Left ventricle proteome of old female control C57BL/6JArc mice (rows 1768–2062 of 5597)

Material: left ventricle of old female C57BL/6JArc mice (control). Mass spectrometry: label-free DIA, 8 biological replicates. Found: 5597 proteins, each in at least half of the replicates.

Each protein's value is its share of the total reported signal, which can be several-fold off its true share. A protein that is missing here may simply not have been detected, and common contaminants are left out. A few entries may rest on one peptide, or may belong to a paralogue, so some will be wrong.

V-type proton ATPase 116 kDa subunit a 1 (Atp6v0a1): 33 ppm; Proline dehydrogenase 1, mitochondrial (Prodh): 33 ppm; Small integral membrane protein 8 (Smim8): 33 ppm; Dynein light chain Tctex-type 3 (Dynlt3): 33 ppm; Protein disulfide-isomerase A4 (Pdia4): 33 ppm; Endophilin-B1 (Sh3glb1): 33 ppm; Dynactin subunit 3 (Dctn3): 33 ppm; Ferredoxin-2, mitochondrial (Fdx2): 33 ppm; Peroxiredoxin-like 2A (Prxl2a): 33 ppm; Regulator of chromosome condensation (Rcc1): 33 ppm; Quinone oxidoreductase (Cryz): 33 ppm; Calponin-3 (Cnn3): 33 ppm; Ribosome-binding protein 1 (Rrbp1): 33 ppm; Phosphatidylinositol transfer protein alpha isoform (Pitpna): 33 ppm; Early endosome antigen 1 (Eea1): 33 ppm; Protein phosphatase 1 regulatory subunit 12A (Ppp1r12a): 33 ppm; Thioredoxin-related transmembrane protein 1 (Tmx1): 33 ppm; Transmembrane protein 43 (Tmem43): 33 ppm; Translation initiation factor IF-2, mitochondrial (Mtif2): 33 ppm; Serine/threonine-protein phosphatase CPPED1 (Cpped1): 33 ppm; Ezrin (Ezr): 33 ppm; Caveolae-associated protein 3 (Cavin3): 33 ppm; N-acetylated-alpha-linked acidic dipeptidase 2 (Naalad2): 33 ppm; TAR DNA-binding protein 43 (Tardbp): 33 ppm; SUN domain-containing protein 2 (Sun2): 33 ppm; Activated RNA polymerase II transcriptional coactivator p15 (Sub1): 33 ppm.
Large ribosomal subunit protein uL15m (Mrpl15): 33 ppm; Endoplasmic reticulum junction formation protein lunapark (Lnpk): 32 ppm; Erlin-2 (Erlin2): 32 ppm; Superkiller complex protein 3 (Skic3): 32 ppm; Exopolyphosphatase PRUNE1 (Prune1): 32 ppm; Alpha-parvin (Parva): 32 ppm; ADP-ribosylhydrolase ARH1 (Adprh): 32 ppm; Thy-1 membrane glycoprotein (Thy1): 32 ppm; Ras-related protein Ral-B (Ralb): 32 ppm; Tubulin-specific chaperone A (Tbca): 32 ppm; Calcium-regulated heat stable protein 1 (Carhsp1): 32 ppm; Cathepsin F (Ctsf): 32 ppm; Small ribosomal subunit protein bS21m (Mrps21): 32 ppm; LRP chaperone MESD (Mesd): 32 ppm; Transmembrane protein 256 (Tmem256): 32 ppm; Calcium-binding protein 39 (Cab39): 32 ppm; Ubiquitin carboxyl-terminal hydrolase 9X (Usp9x): 32 ppm; Translation factor Guf1, mitochondrial (Guf1): 32 ppm; Golgin subfamily A member 1 (Golga1): 32 ppm; Laminin subunit alpha-5 (Lama5): 32 ppm; Carbonic anhydrase 3 (Ca3): 32 ppm; Far upstream element-binding protein 2 (Khsrp): 32 ppm; Choline transporter-like protein 2 (Slc44a2): 32 ppm; Heterogeneous nuclear ribonucleoprotein H2 (Hnrnph2): 32 ppm; Vacuolar ATPase assembly integral membrane protein Vma21 (Vma21): 32 ppm; Zinc finger and BTB domain-containing protein 41 (Zbtb41): 32 ppm.
Pyrethroid hydrolase Ces2e (Ces2e): 32 ppm; RNA-binding protein 39 (Rbm39): 32 ppm; NAD-dependent protein deacetylase sirtuin-2 (Sirt2): 32 ppm; Protein FAM98A (Fam98a): 32 ppm; Eukaryotic translation initiation factor 2 subunit 2 (Eif2s2): 32 ppm; NIF3-like protein 1 (Nif3l1): 32 ppm; Small ribosomal subunit protein mS31 (Mrps31): 32 ppm; Guanine deaminase (Gda): 32 ppm; Retinol dehydrogenase 13 (Rdh13): 31 ppm; Sideroflexin-3 (Sfxn3): 31 ppm; Nestin (Nes): 31 ppm; Ras-related protein Rab-35 (Rab35): 31 ppm; Coatomer subunit delta (Arcn1): 31 ppm; Small ribosomal subunit protein mS40 (Mrps18b): 31 ppm; ATP-binding cassette sub-family C member 9 (Abcc9): 31 ppm; Small nuclear ribonucleoprotein-associated protein B (Snrpb): 31 ppm; Estradiol 17-beta-dehydrogenase 11 (Hsd17b11): 31 ppm; Bridge-like lipid transfer protein family member 2 (Bltp2): 31 ppm; Large ribosomal subunit protein uL16m (Mrpl16): 31 ppm; Splicing factor 3B subunit 3 (Sf3b3): 31 ppm; COP9 signalosome complex subunit 1 (Gps1): 31 ppm; Vesicle-fusing ATPase (Nsf): 31 ppm; N-acetylneuraminate-9-phosphate synthase (Nans): 31 ppm; MICOS complex subunit Mic25 (Chchd6): 31 ppm; ATP-dependent RNA helicase DDX19A (Ddx19a): 31 ppm; Small ribosomal subunit protein uS17m (Mrps17): 31 ppm.
Transformer-2 protein homolog beta (Tra2b): 31 ppm; DAZ-associated protein 1 (Dazap1): 31 ppm; Protein C19orf12 homolog (Q8WUR0): 31 ppm; Dimethylaniline monooxygenase [N-oxide-forming] 2 (Fmo2): 31 ppm; Transmembrane emp24 domain-containing protein 5 (Tmed5): 31 ppm; Cyclin-dependent kinase 5 (Cdk5): 31 ppm; RalA-binding protein 1 (Ralbp1): 31 ppm; BolA-like protein 3 (Bola3): 31 ppm; FYVE and coiled-coil domain-containing protein 1 (Fyco1): 31 ppm; Prosaposin (Psap): 31 ppm; Palmitoyl-protein thioesterase ABHD10, mitochondrial (Abhd10): 31 ppm; KN motif and ankyrin repeat domain-containing protein 2 (Kank2): 31 ppm; Jupiter microtubule associated homolog 1 (Jpt1): 31 ppm; Splicing factor U2AF 65 kDa subunit (U2af2): 31 ppm; Syncoilin (Sync): 31 ppm; Inter-alpha-trypsin inhibitor heavy chain H3 (Itih3): 31 ppm; C-Jun-amino-terminal kinase-interacting protein 4 (Spag9): 31 ppm; PDZ and LIM domain protein 4 (Pdlim4): 31 ppm; Protein LZIC (Lzic): 31 ppm; Xaa-Pro aminopeptidase 1 (Xpnpep1): 31 ppm; Large ribosomal subunit protein uL14m (Mrpl14): 30 ppm; Serine/threonine-protein kinase 24 (Stk24): 30 ppm; Integrin alpha-1 (Itga1): 30 ppm; Protein phosphatase Mn(2+)-dependent 1K (Ppm1k): 30 ppm; Glutathione S-transferase Mu 4 (Gstm4): 30 ppm; [Pyruvate dehydrogenase [acetyl-transferring]]-phosphatase 1, mitochondrial (Pdp1): 30 ppm.
Serine-threonine kinase receptor-associated protein (Strap): 30 ppm; Small ribosomal subunit protein bS6m (Mrps6): 30 ppm; Protein disulfide-isomerase TMX3 (Tmx3): 30 ppm; Asporin (Aspn): 30 ppm; Gamma-synuclein (Sncg): 30 ppm; UDP-N-acetylhexosamine pyrophosphorylase-like protein 1 (Uap1l1): 30 ppm; AP-2 complex subunit beta (Ap2b1): 30 ppm; Complement factor B (Cfb): 30 ppm; Casein kinase II subunit beta (Csnk2b): 30 ppm; Ubiquilin-4 (Ubqln4): 30 ppm; Large ribosomal subunit protein bL28m (Mrpl28): 30 ppm; Small nuclear ribonucleoprotein Sm D2 (Snrpd2): 30 ppm; Splicing factor 3B subunit 1 (Sf3b1): 30 ppm; Ectonucleoside triphosphate diphosphohydrolase 2 (Entpd2): 30 ppm; Large ribosomal subunit protein mL53 (Mrpl53): 30 ppm; U6 snRNA-associated Sm-like protein LSm4 (Lsm4): 30 ppm; Heat shock protein beta-3 (Hspb3): 30 ppm; Osteoclast-stimulating factor 1 (Ostf1): 30 ppm; Large ribosomal subunit protein mL48 (Mrpl48): 30 ppm; Insulin-degrading enzyme (Ide): 30 ppm; ATP-dependent clpX-like chaperone, mitochondrial (Clpx): 30 ppm; Nucleolar protein 3 (Nol3): 30 ppm; Proteasome adapter and scaffold protein ECM29 (Ecpas): 30 ppm; Small ribosomal subunit protein uS10m (Mrps10): 30 ppm; 3-beta-hydroxysteroid-Delta(8),Delta(7)-isomerase (Ebp): 30 ppm; KH domain-containing RNA-binding protein QKI (Qki): 30 ppm.
Malonyl-CoA-acyl carrier protein transacylase, mitochondrial (Mcat): 30 ppm; FH1/FH2 domain-containing protein 3 (Fhod3): 30 ppm; Carboxypeptidase D (Cpd): 30 ppm; FAS-associated death domain protein (Fadd): 30 ppm; Immunoglobulin kappa chain variable 6-17 (Igkv6-17): 30 ppm; Large ribosomal subunit protein mL43 (Mrpl43): 30 ppm; ATP synthase F(0) complex subunit j, mitochondrial (Atp5mj): 30 ppm; Zyxin (Zyx): 30 ppm; STE20/SPS1-related proline-alanine-rich protein kinase (Stk39): 30 ppm; Cytochrome c oxidase assembly factor 3 homolog, mitochondrial (Coa3): 30 ppm; Alanine--tRNA ligase, cytoplasmic (Aars1): 30 ppm; V-type proton ATPase subunit D (Atp6v1d): 30 ppm; Coronin-1B (Coro1b): 30 ppm; Glutathione S-transferase A2 (Gsta2): 30 ppm; THO complex subunit 4 (Alyref): 30 ppm; Myeloid-associated differentiation marker-like protein 2 (Myadml2): 29 ppm; NEDD8-activating enzyme E1 regulatory subunit (Nae1): 29 ppm; E3 ubiquitin-protein ligase RNF114 (Rnf114): 29 ppm; TBC1 domain family member 4 (Tbc1d4): 29 ppm; Large ribosomal subunit protein mL46 (Mrpl46): 29 ppm; RNA transcription, translation and transport factor protein (RTRAF): 29 ppm; Paralemmin-1 (Palm): 29 ppm; Serum paraoxonase/arylesterase 1 (Pon1): 29 ppm; Probable aminopeptidase NPEPL1 (Npepl1): 29 ppm; Anamorsin (Ciapin1): 29 ppm; Calcium-binding protein 39-like (Cab39l): 29 ppm.
Very-long-chain 3-oxoacyl-CoA reductase (Hsd17b12): 29 ppm; BolA-like protein 2 (Bola2): 29 ppm; Endoribonuclease LACTB2 (Lactb2): 29 ppm; U1 small nuclear ribonucleoprotein 70 kDa (Snrnp70): 29 ppm; Hypoxia up-regulated protein 1 (Hyou1): 29 ppm; Ribosome maturation protein SBDS (Sbds): 29 ppm; Isoamyl acetate-hydrolyzing esterase 1 homolog (Iah1): 29 ppm; Phenylalanine--tRNA ligase alpha subunit (Farsa): 29 ppm; Proteasomal ubiquitin receptor ADRM1 (Adrm1): 29 ppm; Peptidyl-prolyl cis-trans isomerase-like 1 (Ppil1): 29 ppm; CLIP-associating protein 1 (Clasp1): 29 ppm; Protein phosphatase 1 regulatory subunit 14C (Ppp1r14c): 29 ppm; Transmembrane emp24 domain-containing protein 9 (Tmed9): 29 ppm; rRNA 2'-O-methyltransferase fibrillarin (Fbl): 29 ppm; Metalloreductase STEAP4 (Steap4): 29 ppm; Glutathione S-transferase theta-2 (Gstt2): 29 ppm; Spectrin alpha chain, erythrocytic 1 (Spta1): 29 ppm; Oligoribonuclease, mitochondrial (Rexo2): 29 ppm; Peptide deformylase, mitochondrial (Pdf): 29 ppm; ER membrane protein complex subunit 1 (Emc1): 29 ppm; Rho-related GTP-binding protein RhoC (Rhoc): 29 ppm; Periplakin (Ppl): 29 ppm; Kelch-like protein 40 (Klhl40): 29 ppm; Phosphatidylserine lipase ABHD16A (Abhd16a): 29 ppm; Voltage-dependent L-type calcium channel subunit beta-2 (Cacnb2): 29 ppm; Mitochondrial nicotinamide adenine dinucleotide transporter SLC25A51 (Slc25a51): 28 ppm.
CXXC motif containing zinc binding protein (Czib): 28 ppm; Acid ceramidase (Asah1): 28 ppm; Translocon-associated protein subunit alpha (Ssr1): 28 ppm; Phosphopentomutase (Pgm2): 28 ppm; Transmembrane protein 33 (Tmem33): 28 ppm; C-terminal-binding protein 1 (Ctbp1): 28 ppm; Aspartate--tRNA ligase, mitochondrial (Dars2): 28 ppm; Large ribosomal subunit protein mL44 (Mrpl44): 28 ppm; Glucosidase 2 subunit beta (Prkcsh): 28 ppm; Triokinase/FMN cyclase (Tkfc): 28 ppm; Lysosomal protective protein (Ctsa): 28 ppm; Small nuclear ribonucleoprotein Sm D3 (Snrpd3): 28 ppm; Calponin-1 (Cnn1): 28 ppm; Histone H1.1 (H1-1): 28 ppm; Glutathione synthetase (Gss): 28 ppm; Dynactin subunit 5 (Dctn5): 28 ppm; Septin-4 (Septin4): 28 ppm; Eukaryotic peptide chain release factor GTP-binding subunit ERF3A (Gspt1): 28 ppm; NEDD8-activating enzyme E1 catalytic subunit (Uba3): 28 ppm; Stomatin-like protein 2, mitochondrial (Stoml2): 28 ppm; Mitochondrial intermediate peptidase (Mipep): 28 ppm; Myeloid leukemia factor 2 (Mlf2): 28 ppm; Protein THEM6 (Them6): 28 ppm; Gamma-glutamylcyclotransferase (Ggct): 28 ppm; 2-aminoethanethiol dioxygenase (Ado): 28 ppm; Ephrin type-B receptor 6 (Ephb6): 28 ppm.
Heat shock protein 105 kDa (Hsph1): 28 ppm; N-acetyltaurine hydrolase (Pter): 28 ppm; Ras GTPase-activating-like protein IQGAP1 (Iqgap1): 28 ppm; Dihydropyrimidinase-related protein 3 (Dpysl3): 28 ppm; Complex I intermediate-associated protein 30, mitochondrial (Ndufaf1): 28 ppm; Mitochondrial fission factor (Mff): 28 ppm; Tubulointerstitial nephritis antigen-like (Tinagl1): 28 ppm; Endothelial differentiation-related factor 1 (Edf1): 28 ppm; Xaa-Pro aminopeptidase 3 (Xpnpep3): 28 ppm; Lipopolysaccharide-responsive and beige-like anchor protein (Lrba): 28 ppm; Haloacid dehalogenase-like hydrolase domain-containing 5 (Hdhd5): 28 ppm; Eukaryotic translation initiation factor 3 subunit I (Eif3i): 28 ppm; Septin-9 (Septin9): 28 ppm; ATP-dependent RNA helicase DHX15 (Dhx15): 28 ppm; Disks large homolog 1 (Dlg1): 28 ppm; Large ribosomal subunit protein bL34m (Mrpl34): 27 ppm; Protein 4.1 (Epb41): 27 ppm; Small ribosomal subunit protein uS3m (Mrps24): 27 ppm; Nucleoprotein TPR (Tpr): 27 ppm; Large ribosomal subunit protein bL19m (Mrpl19): 27 ppm; Coronin-1C (Coro1c): 27 ppm; Phosphofurin acidic cluster sorting protein 1 (Pacs1): 27 ppm; Insulin receptor substrate 1 (Irs1): 27 ppm; Y-box-binding protein 3 (Ybx3): 27 ppm; Dolichyl-diphosphooligosaccharide--protein glycosyltransferase subunit STT3A (Stt3a): 27 ppm; Calpain-1 catalytic subunit (Capn1): 27 ppm.
Complex III assembly factor LYRM7 (Lyrm7): 27 ppm; Glycogen synthase kinase-3 alpha (Gsk3a): 27 ppm; Mitochondrial import inner membrane translocase subunit Tim22 (Timm22): 27 ppm; Perilipin-5 (Plin5): 27 ppm; Tropomodulin-3 (Tmod3): 27 ppm; Importin subunit alpha-4 (Kpna3): 27 ppm; Coatomer subunit gamma-2 (Copg2): 27 ppm; Death-inducer obliterator 1 (Dido1): 27 ppm; Armadillo repeat-containing protein 1 (Armc1): 27 ppm; Beta-2-syntrophin (Sntb2): 27 ppm; Coronin-1A (Coro1a): 27 ppm; Heterogeneous nuclear ribonucleoprotein A0 (Hnrnpa0): 27 ppm; Charged multivesicular body protein 5 (Chmp5): 27 ppm; Small ribosomal subunit protein bS16m (Mrps16): 27 ppm; Phosphatidylinositol 3-kinase regulatory subunit alpha (Pik3r1): 27 ppm; Macrophage mannose receptor 1 (Mrc1): 27 ppm; Small ribosomal subunit protein uS7m (Mrps7): 27 ppm; D-aminoacyl-tRNA deacylase 1 (Dtd1): 27 ppm; Thymidylate kinase (Dtymk): 27 ppm; Nondiscriminating glutamyl-tRNA synthetase EARS2, mitochondrial (Ears2): 27 ppm; DCC-interacting protein 13-alpha (Appl1): 27 ppm; BOS complex subunit NCLN (Ncln): 27 ppm; Ras-interacting protein 1 (Rasip1): 27 ppm; Glycerophosphocholine phosphodiesterase GPCPD1 (Gpcpd1): 27 ppm; MAP kinase-activated protein kinase 2 (Mapkapk2): 27 ppm; V-type proton ATPase subunit G 1 (Atp6v1g1): 27 ppm.
Fascin (Fscn1): 27 ppm; S-adenosylhomocysteine hydrolase-like protein 1 (Ahcyl1): 27 ppm; Ubiquitin-conjugating enzyme E2 Z (Ube2z): 27 ppm; Protein transport protein Sec61 subunit alpha isoform 1 (Sec61a1): 27 ppm; DnaJ homolog subfamily C member 28 (Dnajc28): 27 ppm; Adenine phosphoribosyltransferase (Aprt): 27 ppm; Trimethyllysine dioxygenase, mitochondrial (Tmlhe): 27 ppm; Proteasome activator complex subunit 4 (Psme4): 27 ppm; Golgi reassembly-stacking protein 2 (Gorasp2): 27 ppm; Leucine-rich repeat flightless-interacting protein 2 (Lrrfip2): 27 ppm; Endophilin-B2 (Sh3glb2): 27 ppm; Epidermal growth factor receptor substrate 15-like 1 (Eps15l1): 27 ppm; ATP-dependent zinc metalloprotease YME1L1 (Yme1l1): 27 ppm; EH domain-binding protein 1-like protein 1 (Ehbp1l1): 27 ppm; Chondroitin sulfate proteoglycan 4 (Cspg4): 27 ppm; Xaa-Pro dipeptidase (Pepd): 27 ppm; Golgi apparatus protein 1 (Glg1): 27 ppm; Ubiquitin-like protein ISG15 (Isg15): 26 ppm; N-lysine methyltransferase SMYD2 (Smyd2): 26 ppm; Ubiquilin-2 (Ubqln2): 26 ppm; WW domain-binding protein 2 (Wbp2): 26 ppm; CCHC-type zinc finger nucleic acid binding protein (Cnbp): 26 ppm; Serine/threonine-protein kinase WNK1 (Wnk1): 26 ppm; N-acetylgalactosamine kinase (Galk2): 26 ppm; Methionine--tRNA ligase, mitochondrial (Mars2): 26 ppm; Acyl-coenzyme A thioesterase THEM4 (Them4): 26 ppm.
Complement component C1q receptor (Cd93): 26 ppm; Arpin (Arpin): 26 ppm; Vacuolar protein-sorting-associated protein 36 (Vps36): 26 ppm; Small nuclear ribonucleoprotein G (Snrpg): 26 ppm; Translation machinery-associated protein 7 (Tma7): 26 ppm; U6 snRNA-associated Sm-like protein LSm3 (Lsm3): 26 ppm; Dehydrogenase/reductase SDR family member 7B (Dhrs7b): 26 ppm; Solute carrier family 25 member 34 (Slc25a34): 26 ppm; Serine--tRNA ligase, mitochondrial (Sars2): 26 ppm.